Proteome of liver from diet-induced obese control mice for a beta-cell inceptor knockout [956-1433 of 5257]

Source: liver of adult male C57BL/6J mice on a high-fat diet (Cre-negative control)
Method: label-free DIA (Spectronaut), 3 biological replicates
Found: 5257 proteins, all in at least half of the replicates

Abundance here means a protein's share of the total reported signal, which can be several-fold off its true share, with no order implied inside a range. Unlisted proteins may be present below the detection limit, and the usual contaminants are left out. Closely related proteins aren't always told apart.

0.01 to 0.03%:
gene	protein
A1cf	APOBEC1 complementation factor
Aass	Alpha-aminoadipic semialdehyde synthase, mitochondrial
Abcb7	Iron-sulfur clusters transporter ABCB7, mitochondrial
Abcf3	ATP-binding cassette sub-family F member 3
Abcg2	Broad substrate specificity ATP-binding cassette transporter ABCG2
Abhd11	sn-1-specific diacylglycerol lipase ABHD11
Abracl	Isoform of Q4KML4, Costars domain-containing protein
Acot2	Acyl-coenzyme A thioesterase 2, mitochondrial
Acp5	Tartrate-resistant acid phosphatase type 5
Acsm3	Acyl-coenzyme A synthetase ACSM3, mitochondrial
Actn1	Alpha-actinin-1
Adsl	Adenylosuccinate lyase
Agpat2	1-acyl-sn-glycerol-3-phosphate acyltransferase beta
Ak4	Adenylate kinase 4, mitochondrial
Akr1c20	Aldo_ket_red domain-containing protein
Aldh16a1	Aldehyde dehydrogenase family 16 member A1
Amt	Aminomethyltransferase, mitochondrial
Ankfy1	Rabankyrin-5
Anpep	Aminopeptidase N
Anxa7	Annexin A7
Ap2a1	AP-2 complex subunit alpha-1
Ap3b1	AP-3 complex subunit beta-1
Apoa1	Apolipoprotein A-I
Apoo	MICOS complex subunit Mic26
Armc1	Armadillo repeat-containing protein 1
Arpc1a	Actin-related protein 2/3 complex subunit 1A
Arpc5l	Actin-related protein 2/3 complex subunit 5-like protein
Arrb2	Beta-arrestin-2
As3mt	Arsenite methyltransferase
Asgr1	Asialoglycoprotein receptor 1
Atl2	Atlastin-2
Atl3	Atlastin-3
Atp5me	ATP synthase F(0) complex subunit e, mitochondrial
Atp6v1a	V-type proton ATPase catalytic subunit A
Auh	Methylglutaconyl-CoA hydratase, mitochondrial
Bclaf1	Bcl-2-associated transcription factor 1
Blvra	Biliverdin reductase A
Bola1	BolA-like protein 1
Ca5a	Carbonic anhydrase 5A, mitochondrial
Calu	Isoform of O35887, Calumenin
Capn2	Calpain-2 catalytic subunit
Cbr4	3-oxoacyl-[acyl-carrier-protein] reductase
Cbs	Cystathionine beta-synthase
Ccdc22	Coiled-coil domain-containing protein 22
Ccdc50	Coiled-coil domain-containing protein 50
Ccdc51	Mitochondrial potassium channel
Cct3	T-complex protein 1 subunit gamma
Cct5	T-complex protein 1 subunit epsilon
Cct7	T-complex protein 1 subunit eta
Cct8	T-complex protein 1 subunit theta
Cd1d1	Isoform of P11609, Antigen-presenting glycoprotein CD1d1
Cd81	CD81 antigen
Cda	Cytidine deaminase
Ces1c	Carboxylesterase 1C
Ces2g	Carboxylic ester hydrolase
Cfl1	Cofilin-1
Cideb	Lipid transferase CIDEB
Clptm1l	Lipid scramblase CLPTM1L
Cnn3	Calponin-3
Col6a2	Collagen alpha-2(VI) chain
Col6a3	Isoform of E9PWQ3, Collagen, type VI, alpha 3
Commd1	COMM domain-containing protein 1
Copb1	Coatomer subunit beta
Cops3	COP9 signalosome complex subunit 3
Coq8a	Atypical kinase COQ8A, mitochondrial
Cpne3	Copine-3
Cradd	Death domain-containing protein CRADD
Creg1	Isoform of O88668, Protein CREG1
Crip1	Cysteine-rich protein 1
Crot	Peroxisomal carnitine O-octanoyltransferase
Csnk2b	Casein kinase II subunit beta
Ctnna1	Catenin alpha-1
Ctnnb1	Catenin beta-1
Ctsa	Lysosomal protective protein
Ctsc	Dipeptidyl peptidase 1
Cul2	Cullin-2
Cul4a	Cullin-4A
Cyc1	Cytochrome c1, heme protein, mitochondrial
Cyp3a25	Cytochrome P450 3A25
Cyp4a12a	Cytochrome P450 4A12A
Cyp4b1	Cytochrome P450 4B1
Cyp4v2	Cytochrome P450 4V2
Cyp51a1	Lanosterol 14-alpha demethylase
Dap	Death-associated protein 1
Ddx17	Isoform of Q501J6, RNA helicase
Ddx25	ATP-dependent RNA helicase DDX25
Ddx5	Probable ATP-dependent RNA helicase DDX5
Diaph1	Protein diaphanous homolog 1
Dld	Dihydrolipoyl dehydrogenase, mitochondrial
Dnm1l	Dynamin-1-like protein
Dpp3	Dipeptidyl peptidase 3
Echdc1	Ethylmalonyl-CoA decarboxylase
Ecpas	Proteasome adapter and scaffold protein ECM29
Eefsec	Selenocysteine-specific elongation factor
Eif2b1	Translation initiation factor eIF2B subunit alpha
Eif2s1	Eukaryotic translation initiation factor 2 subunit 1
Eif3c	Eukaryotic translation initiation factor 3 subunit C
Eif4e3	Eukaryotic translation initiation factor 4E type 3
Elavl1	ELAV-like protein 1
Elob	Elongin-B
Elovl5	Very long chain fatty acid elongase 5
Eml2	Echinoderm microtubule-associated protein-like 2
Enpep	Glutamyl aminopeptidase
Eprs1	Bifunctional glutamate/proline--tRNA ligase
Ergic3	Endoplasmic reticulum-Golgi intermediate compartment protein 3
Erp44	Endoplasmic reticulum resident protein 44
Fads1	Acyl-CoA (8-3)-desaturase
Fads2	Acyl-CoA 6-desaturase
Fdft1	Squalene synthase
Fdx1	Adrenodoxin, mitochondrial
Fga	Fibrinogen alpha chain
Fkbp11	Peptidyl-prolyl cis-trans isomerase FKBP11
Flad1	FAD synthase
Fn3k	Fructosamine-3-kinase
Gabarapl1	Gamma-aminobutyric acid receptor-associated protein-like 1
Galk1	Galactokinase
Galm	Galactose mutarotase
Gart	Trifunctional purine biosynthetic protein adenosine-3
Gclc	Glutamate--cysteine ligase catalytic subunit
Get3	ATPase GET3
Gimap4	GTPase IMAP family member 4
Gjb1	Gap junction beta-1 protein
Glod4	Glyoxalase domain-containing protein 4
Gna11	Guanine nucleotide-binding protein subunit alpha-11
Gnpnat1	Glucosamine 6-phosphate N-acetyltransferase
Gpatch8	G patch domain-containing protein 8
Gsr	Glutathione reductase, mitochondrial
Gstm4	Glutathione S-transferase Mu 4
Gstm6	Glutathione S-transferase Mu 6
H2az1/H2az2	Histone H2A.Z
Hacd2	Very-long-chain (3R)-3-hydroxyacyl-CoA dehydratase 2
Hacl1	2-hydroxyacyl-CoA lyase 1
Hmbs	Porphobilinogen deaminase
Hnrnpc	Heterogeneous nuclear ribonucleoproteins C1/C2
Hnrnpf	Heterogeneous nuclear ribonucleoprotein F
Hnrnpk	Heterogeneous nuclear ribonucleoprotein K
Hnrnpr	Heterogeneous nuclear ribonucleoprotein R
Hpgd	15-hydroxyprostaglandin dehydrogenase [NAD(+)]
Hsd17b12	Very-long-chain 3-oxoacyl-CoA reductase
Hsd3b7	3 beta-hydroxysteroid dehydrogenase type 7
Hsp90aa1	Heat shock protein HSP 90-alpha
Hspa1b/Hspa1a	Heat shock 70 kDa protein 1B
Idh3a	Isocitrate dehydrogenase [NAD] subunit alpha, mitochondrial
Idh3g	Isocitrate dehydrogenase [NAD] subunit gamma 1, mitochondrial
Ifi47	IRG-type G domain-containing protein
Igha	Isoform of A0A0A6YXW6, Immunoglobulin heavy constant alpha
Ighg2b	Isoform of P01867, Immunoglobulin heavy constant gamma 2B
Ilk	Scaffold protein ILK
Impa1	Inositol monophosphatase 1
Isg15	Ubiquitin-like protein ISG15
Isoc2a	Isochorismatase domain-containing protein 2A
Itga1	Integrin alpha-1
Iyd	Iodotyrosine deiodinase 1
Jcad	Junctional cadherin 5-associated protein
Kars1	Lysine--tRNA ligase
Kpna4	Importin subunit alpha-3
Lgals1	Galectin-1
Lpp	Lipoma-preferred partner homolog
Lrp1	Prolow-density lipoprotein receptor-related protein 1
Lypla2	Acyl-protein thioesterase 2
Man1a1	Mannosyl-oligosaccharide 1,2-alpha-mannosidase IA
Mars1	Isoform of Q68FL6, Methionine--tRNA ligase, cytoplasmic
Matk	Megakaryocyte-associated tyrosine-protein kinase
Matr3	Matrin-3
Mbnl1	Muscleblind-like protein 1
Mcee	Methylmalonyl-CoA epimerase, mitochondrial
Mcts1	Malignant T-cell-amplified sequence 1
Me1	NADP-dependent malic enzyme
Mecp2	Methyl-CpG-binding protein 2
Mecr	Enoyl-[acyl-carrier-protein] reductase, mitochondrial
Memo1	Protein MEMO1
MGI:1920042	Uncharacterized protein C2orf72 homolog
Mipep	Mitochondrial intermediate peptidase
Mix23	Protein MIX23
Mmaa	Methylmalonic aciduria type A homolog, mitochondrial
Mov10	Putative helicase MOV-10
Mpdu1	Mannose-P-dolichol utilization defect 1 protein
Mrpl18	Large ribosomal subunit protein uL18m
Mrpl50	Large ribosomal subunit protein mL50
Mtarc1	Mitochondrial amidoxime-reducing component 1
Mup17	Major urinary protein 17
Mup3	Isoform of P04939, Lipocln_cytosolic_FA-bd_dom domain-containing protein
Myh10	Myosin-10
Myh9	Myosin-9
Myo1c	Unconventional myosin-Ic
Naca	Nascent polypeptide-associated complex subunit alpha, muscle-specific form
Naxd	ATP-dependent (S)-NAD(P)H-hydrate dehydratase
Nbas	Neuroblastoma-amplified sequence
Ndrg2	Protein NDRG2
Ndufb11	NADH dehydrogenase [ubiquinone] 1 beta subcomplex subunit 11, mitochondrial
Ndufs3	NADH dehydrogenase [ubiquinone] iron-sulfur protein 3, mitochondrial
Ndufs4	NADH dehydrogenase [ubiquinone] iron-sulfur protein 4, mitochondrial
Nfib	Nuclear factor 1 B-type
Nfs1	Cysteine desulfurase
Nme3	Nucleoside diphosphate kinase 3
Nomo1	BOS complex subunit NOMO1
Nrdc	Nardilysin
Nt5c	5'(3')-deoxyribonucleotidase, cytosolic type
Nt5e	5'-nucleotidase
Nubp2	Cytosolic Fe-S cluster assembly factor NUBP2
Nudt19	Acyl-coenzyme A diphosphatase NUDT19
Nudt7	Peroxisomal coenzyme A diphosphatase NUDT7
Obscn	Obscurin
Odr4	Protein odr-4 homolog
Opa1	Dynamin-like GTPase OPA1, mitochondrial
Otud4	OTU domain-containing protein 4
Pafah1b1	Platelet-activating factor acetylhydrolase IB subunit beta
Paics	Bifunctional phosphoribosylaminoimidazole carboxylase/phosphoribosylaminoimidazole succinocarboxamide synthetase
Pctp	Isoform of P53808, START domain-containing protein
Pdcd4	Programmed cell death protein 4
Pdia6	Isoform of Q922R8, Protein disulfide-isomerase A6
Pepd	Xaa-Pro dipeptidase
Pex11b	Peroxisomal membrane protein 11B
Pfkfb1	6-phosphofructo-2-kinase/fructose-2,6-bisphosphatase 1
Pgm3	Phosphoacetylglucosamine mutase
Pgp	Glycerol-3-phosphate phosphatase
Phactr4	Phosphatase and actin regulator 4
Pigr	Polymeric immunoglobulin receptor
Pin4	Peptidyl-prolyl cis-trans isomerase NIMA-interacting 4
Pmm1	Phosphomannomutase 1
Pnpla8	Calcium-independent phospholipase A2-gamma
Pnpt1	Polyribonucleotide nucleotidyltransferase 1, mitochondrial
Poldip2	Polymerase delta-interacting protein 2
Ppa2	Inorganic pyrophosphatase 2, mitochondrial
Ppme1	Protein phosphatase methylesterase 1
Psap	Prosaposin
Psma7	Proteasome subunit alpha type-7
Psmb10	Proteasome subunit beta type-10
Psmc5	26S proteasome regulatory subunit 8
Psmd3	26S proteasome non-ATPase regulatory subunit 3
Psmd4	26S proteasome non-ATPase regulatory subunit 4
Psmd5	26S proteasome non-ATPase regulatory subunit 5
Psmd8	26S proteasome non-ATPase regulatory subunit 8
Psmf1	Proteasome inhibitor PI31 subunit
Ptpa	Serine/threonine-protein phosphatase 2A activator
Purb	Transcriptional regulator protein Pur-beta
Pycr3	Pyrroline-5-carboxylate reductase 3
Pyurf	Protein preY, mitochondrial
Qki	KH domain-containing RNA-binding protein QKI
QNG1	Queuosine 5'-phosphate N-glycosylase/hydrolase
Rab10	Ras-related protein Rab-10
Rab18	Ras-related protein Rab-18
Rab21	Ras-related protein Rab-21
Rad23a	UV excision repair protein RAD23 homolog A
Rai14	Ankycorbin
Rasal2	Isoform of E9PW37, RAS protein activator-like 2
Rcc1	Regulator of chromosome condensation
Rdh11	Retinol dehydrogenase 11
Rpl28	Large ribosomal subunit protein eL28
Rpl7	Large ribosomal subunit protein uL30
Rps14	Small ribosomal subunit protein uS11
Rps28	Small ribosomal subunit protein eS28
Rraga	Ras-related GTP-binding protein A
Ryr1	Ryanodine receptor 1
Sacm1l	Phosphatidylinositol-3-phosphatase SAC1
Scarb1	Scavenger receptor class B member 1
Scfd1	Sec1 family domain-containing protein 1
Scg2	Secretogranin-2
Scly	Selenocysteine lyase
Sec23ip	SEC23-interacting protein
Sec24a	Isoform of Q3U2P1, Protein transport protein Sec24A
Sec63	Translocation protein SEC63 homolog
Sel1l	Protein sel-1 homolog 1
Septin10	Septin-10
Serpina1e	Alpha-1-antitrypsin 1-5
Serpinc1	Antithrombin-III
Serping1	Plasma protease C1 inhibitor
Set	Protein SET
Sf3b1	Splicing factor 3B subunit 1
Shoc2	Leucine-rich repeat protein SHOC-2
Sirt5	NAD-dependent protein deacylase sirtuin-5, mitochondrial
Slc16a1	Monocarboxylate transporter 1
Slc25a10	Mitochondrial dicarboxylate carrier
Slc25a15	Mitochondrial ornithine transporter 1
Slc25a20	Mitochondrial carnitine/acylcarnitine carrier protein
Slc67a1	Solute carrier family 22 member 18
Slco1b2	Solute carrier organic anion transporter family member 1B2
Snx2	Sorting nexin-2
Sptan1	Spectrin alpha chain, non-erythrocytic 1
Sptbn1	Spectrin beta chain, non-erythrocytic 1
Srm	Spermidine synthase
Srp9	Signal recognition particle 9 kDa protein
Srr	Serine racemase
Srsf5	Serine/arginine-rich splicing factor 5
St13	Hsc70-interacting protein
Stam	Signal transducing adapter molecule 1
Stau1	Double-stranded RNA-binding protein Staufen homolog 1
Stt3b	Dolichyl-diphosphooligosaccharide--protein glycosyltransferase subunit STT3B
Sult1b1	Sulfotransferase 1B1
Supt5h	Transcription elongation factor SPT5
Susd2	Sushi domain-containing protein 2
Synj2bp	Synaptojanin-2-binding protein
Syvn1	E3 ubiquitin-protein ligase synoviolin
Tango2	Transport and Golgi organization 2 homolog
Tbcel	Tubulin-specific chaperone cofactor E-like protein
Tbrg4	FAST kinase domain-containing protein 4
Tcirg1	V-type proton ATPase subunit a
Timm9	Mitochondrial import inner membrane translocase subunit Tim9
Tm9sf3	Transmembrane 9 superfamily member 3
Tmed10	Transmembrane emp24 domain-containing protein 10
Tmem160	Transmembrane protein 160
Tmem30a	Cell cycle control protein 50A
Tor1a	Torsin-1A
Tpmt	Thiopurine S-methyltransferase
Tram1	Translocating chain-associated membrane protein 1
Trap1	Heat shock protein 75 kDa, mitochondrial
Tsfm	Elongation factor Ts, mitochondrial
Ttc38	Tetratricopeptide repeat protein 38
Tubb4b	Tubulin beta-4B chain
Txndc12	Thioredoxin domain-containing protein 12
Txnrd2	Thioredoxin reductase 2, mitochondrial
U2af2	Splicing factor U2AF 65 kDa subunit
Uba5	Ubiquitin-like modifier-activating enzyme 5
Ube2d3	Ubiquitin-conjugating enzyme E2 D3
Ubqln1	Ubiquilin-1
Ufl1	E3 UFM1-protein ligase 1
Ugp2	UTP--glucose-1-phosphate uridylyltransferase
Ugt2b35	UDP-glucuronosyltransferase
Ugt3a2	UDP-glucuronosyltransferase 3A2
Upb1	Beta-ureidopropionase
Uqcrh	Cytochrome b-c1 complex subunit 6, mitochondrial
Urod	Uroporphyrinogen decarboxylase
Usp10	Ubiquitin carboxyl-terminal hydrolase 10
Vapa	Vesicle-associated membrane protein-associated protein A
Vwa8	von Willebrand factor A domain-containing protein 8
Wipi2	WD repeat domain phosphoinositide-interacting protein 2
Xpnpep3	Xaa-Pro aminopeptidase 3
Xylb	Xylulose kinase
Yme1l1	ATP-dependent zinc metalloprotease YME1L1
Ywhab	14-3-3 protein beta/alpha
Ywhaz	14-3-3 protein zeta/delta

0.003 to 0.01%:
gene name	name
Abcb10	ATP-binding cassette sub-family B member 10, mitochondrial
Acadsb	Short/branched chain specific acyl-CoA dehydrogenase, mitochondrial
Acp6	Lysophosphatidic acid phosphatase type 6
Acsf3	Malonate--CoA ligase ACSF3, mitochondrial
Actn4	Isoform of P57780, Alpha-actinin-4
Adhfe1	Hydroxyacid-oxoacid transhydrogenase, mitochondrial
Akr1c12	Aldo_ket_red domain-containing protein
Amfr	E3 ubiquitin-protein ligase AMFR
Ankrd28	Serine/threonine-protein phosphatase 6 regulatory ankyrin repeat subunit A
Anxa2	Annexin A2
Ap2b1	AP-2 complex subunit beta
Apeh	Acylamino-acid-releasing enzyme
Arcn1	Coatomer subunit delta
Asph	Aspartyl/asparaginyl beta-hydroxylase
Asrgl1	Isoaspartyl peptidase/L-asparaginase
Atcay	Caytaxin
Atg3	Ubiquitin-like-conjugating enzyme ATG3
Atp6v0d1	V-type proton ATPase subunit d 1
Banf1	Barrier-to-autointegration factor
Bgn	Biglycan
Btf3	Transcription factor BTF3
Ca1	Carbonic anhydrase 1
Cap1	Adenylyl cyclase-associated protein 1
Casp6	Caspase-6
Casp7	Caspase-7
Ccnl1	Cyclin-L1
Cgn	Isoform of P59242, Myosin_tail_1 domain-containing protein
Clcn4	H(+)/Cl(-) exchange transporter 4
Clic1	Chloride intracellular channel protein 1
Clta	Isoform of O08585, Clathrin light chain
Commd5	Isoform of Q8R395, COMM domain-containing protein 5
Cplx1	Complexin-1
Cpped1	Serine/threonine-protein phosphatase CPPED1
Crkl	Crk-like protein
Cryl1	Lambda-crystallin homolog
Cs	Citrate synthase, mitochondrial
Ctsz	Cathepsin Z
Cttn	Isoform of Q60598, SH3 domain-containing protein
Ddb1	DNA damage-binding protein 1
Ddi2	Protein DDI1 homolog 2
Dpp4	Dipeptidyl peptidase 4
Dpysl4	Dihydropyrimidinase-related protein 4
Ecm1	Extracellular matrix protein 1
Eif4g1	Isoform of Q6NZJ6, Eukaryotic translation initiation factor 4 gamma 1
Entpd5	Ectonucleoside triphosphate diphosphohydrolase 5
F9	Coagulation factor IX
Fads6	Fatty acid desaturase 6
Fkbp4	Peptidyl-prolyl cis-trans isomerase FKBP4
Flnb	Filamin-B
Gfpt1	Glutamine--fructose-6-phosphate aminotransferase [isomerizing] 1
Ggcx	Vitamin K-dependent gamma-carboxylase
Gimd1	GTPase IMAP family member GIMD1
Glb1	Beta-galactosidase
Gmppb	Mannose-1-phosphate guanylyltransferase catalytic subunit beta
Gna13	Guanine nucleotide-binding protein subunit alpha-13
Gpld1	Isoform of O70362, Glycosyl-phosphatidylinositol-specific phospholipase D
H2-D1	H-2 class I histocompatibility antigen, D-B alpha chain
Hexb	Beta-hexosaminidase subunit beta
Hmgcs1	Hydroxymethylglutaryl-CoA synthase, cytoplasmic
Hnrnpm	Heterogeneous nuclear ribonucleoprotein M
Hsd17b2	Estradiol 17-beta-dehydrogenase 2
Htatip2	Protein HTATIP2
Huwe1	E3 ubiquitin-protein ligase HUWE1
Ifi35	Interferon-induced 35 kDa protein homolog
Irf3	Interferon regulatory factor 3
Jchain	Immunoglobulin J chain
Kgd4	Alpha-ketoglutarate dehydrogenase component 4
Lima1	LIM domain and actin-binding protein 1
Lipa	Lysosomal acid lipase/cholesteryl ester hydrolase
Lmf1	Lipase maturation factor 1
Lonp2	Lon protease homolog 2, peroxisomal
Lum	Lumican
Magoh/Magohb	Protein mago nashi homolog
Mapkapk2	MAP kinase-activated protein kinase 2
Mlec	Malectin
Mrpl14	Large ribosomal subunit protein uL14m
Mrpl58	Large ribosomal subunit protein mL62
Mrps16	Small ribosomal subunit protein bS16m
Mrps28	Small ribosomal subunit protein bS1m
Mrps7	Small ribosomal subunit protein uS7m
Mt-Cyb	Cytochrome b
Nags	N-acetylglutamate synthase, mitochondrial
Naprt	Nicotinate phosphoribosyltransferase
Nat8f2	N-acetyltransferase family 8 member 2
Ndufb2	NADH dehydrogenase [ubiquinone] 1 beta subcomplex subunit 2, mitochondrial
Ndufb3	NADH dehydrogenase [ubiquinone] 1 beta subcomplex subunit 3
Ndufs6	NADH dehydrogenase [ubiquinone] iron-sulfur protein 6, mitochondrial
Nfkbib	NF-kappa-B inhibitor beta
Nfu1	NFU1 iron-sulfur cluster scaffold homolog, mitochondrial
Nudt12	NAD-capped RNA hydrolase NUDT12
Oasl1	2'-5'-oligoadenylate synthase-like protein 1
Ola1	Obg-like ATPase 1
Park7	Parkinson disease protein 7 homolog
Parp14	Protein mono-ADP-ribosyltransferase PARP14
Pdcd6ip	Programmed cell death 6-interacting protein
Pdxk	Pyridoxal kinase
Pex7	Peroxisomal targeting signal 2 receptor
Pfas	Phosphoribosylformylglycinamidine synthase
Pgrmc2	Membrane-associated progesterone receptor component 2
Phpt1	14 kDa phosphohistidine phosphatase
Pitpna	Phosphatidylinositol transfer protein alpha isoform
Plcb4	1-phosphatidylinositol 4,5-bisphosphate phosphodiesterase
Plpbp	Pyridoxal phosphate homeostasis protein
Pnkp	Bifunctional polynucleotide phosphatase/kinase
Polr2b	DNA-directed RNA polymerase II subunit RPB2
Ppp2cb	Serine/threonine-protein phosphatase 2A catalytic subunit beta isoform
Ppt2	Lysosomal thioesterase PPT2
Prelp	Prolargin
Prkaa2	5'-AMP-activated protein kinase catalytic subunit alpha-2
Prrc1	Protein PRRC1
Psme2	Proteasome activator complex subunit 2
Ptk2b	Protein-tyrosine kinase 2-beta
Ptms	Parathymosin
Rab32	Ras-related protein Rab-32
Rac1	Ras-related C3 botulinum toxin substrate 1
Rbm14	RNA-binding protein 14
Reep3	Receptor expression-enhancing protein 3
Rnpep	Aminopeptidase B
Rock1	Rho-associated protein kinase 1
Rpl13a	Large ribosomal subunit protein uL13
RTRAF	RNA transcription, translation and transport factor protein
Sars1	Serine--tRNA ligase, cytoplasmic
Sec22b	Vesicle-trafficking protein SEC22b
Sec24d	Sec24-related gene family, member D (S. cerevisiae)
Serbp1	SERPINE1 mRNA-binding protein 1
Sf3b3	Splicing factor 3B subunit 3
Sgta	Small glutamine-rich tetratricopeptide repeat-containing protein alpha
Skp1	S-phase kinase-associated protein 1
Slc22a27	Solute carrier family 22 member 27
Slc25a23	Mitochondrial adenyl nucleotide antiporter SLC25A23
Slirp	SRA stem-loop-interacting RNA-binding protein, mitochondrial
Snrpg	Small nuclear ribonucleoprotein G
Srd5a1	3-oxo-5-alpha-steroid 4-dehydrogenase 1
Srp54	Signal recognition particle subunit SRP54
Stip1	Stress-induced-phosphoprotein 1
Stt3a	Dolichyl-diphosphooligosaccharide--protein glycosyltransferase subunit STT3A
Sumo1	Small ubiquitin-related modifier 1
Tgm2	Protein-glutamine gamma-glutamyltransferase 2
Thrsp	Thyroid hormone-inducible hepatic protein
Tmed9	Transmembrane emp24 domain-containing protein 9
Tmem177	Transmembrane protein 177
Tor1b	Torsin-1B
Twf1	Twinfilin-1
Ube4a	Ubiquitin conjugation factor E4 A
Ufc1	Ubiquitin-fold modifier-conjugating enzyme 1
Ugt3a1	UDP-glucuronosyltransferase 3A1
Xpnpep1	Isoform of Q6P1B1, Xaa-Pro aminopeptidase 1